# Rat ileum metabolites one hour after oral metformin (25 mg/kg) versus saline

Fasted adult male rats received metformin at 25 mg/kg or saline by mouth, and the ileum was collected one hour later for gas chromatography–mass spectrometry metabolite profiling. Metformin is the first-line drug for type 2 diabetes and acts strongly on the gut, where it reaches high concentrations after an oral dose. The study was designed to test whether metformin also inhibits diamine oxidase and so raises putrescine in the intestine.

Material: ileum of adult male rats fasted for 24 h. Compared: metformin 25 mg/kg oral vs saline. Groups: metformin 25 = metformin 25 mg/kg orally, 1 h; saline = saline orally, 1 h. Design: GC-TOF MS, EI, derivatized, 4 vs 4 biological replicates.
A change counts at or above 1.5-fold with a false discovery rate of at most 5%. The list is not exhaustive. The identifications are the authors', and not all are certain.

Of 161 compounds tested, 2 were higher and none lower in “metformin 25” than in “saline”.

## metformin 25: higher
- Glucose 6-phosphate — 6.6×
- Fructose 6-phosphate — 4.2×

The two metabolites that rise are glucose 6-phosphate and fructose 6-phosphate, the first intermediates of glycolysis, which fits metformin's known stimulation of glucose uptake and use by the intestinal wall. Rats given higher metformin doses show a similar shift. Hexose phosphates turn over quickly, so their levels are also sensitive to how fast the tissue was frozen.